# Gallus gallus UAP1L1 (Uncharacterized protein)

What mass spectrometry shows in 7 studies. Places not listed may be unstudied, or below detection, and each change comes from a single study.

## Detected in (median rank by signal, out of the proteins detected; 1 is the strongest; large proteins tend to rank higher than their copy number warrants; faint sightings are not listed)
bursa of Fabricius (Gallus gallus with Reticuloendotheliosis virus) | no. 780 of 5600 (1 study)
liver | no. 1700 of 5300 (1 study)
DT40 cells | no. 2100 of 5100 (2 studies, 1400 to 2800)
chondrogenic micromass culture | no. 2600 of 5900 (1 study)
midbrain | no. 2900 of 5800 (1 study)
brain | no. 4100 of 6300 (1 study)

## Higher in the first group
day 15 vs day 1 of chondrogenic culture, in chondrogenic micromass cultures from chicken embryonic limb bud chondroprogenitor cells: 3.2x (n=3)
day 6 vs day 1 of chondrogenic culture, in chondrogenic micromass cultures from chicken embryonic limb bud chondroprogenitor cells: 2.9x (n=3)